**Neurospora crassa NCU00360 NAD dependent epimerase/dehydratase**

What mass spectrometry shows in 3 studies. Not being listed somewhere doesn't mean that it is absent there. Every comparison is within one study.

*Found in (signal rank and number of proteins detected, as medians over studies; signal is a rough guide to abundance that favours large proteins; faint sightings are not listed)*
conidia; no. 960 of 3600 (1 study)
cultured cells; no. 1900 of 3200 (2 studies, 1500 to 2300)
mycelium; no. 2300 of 3600 (1 study)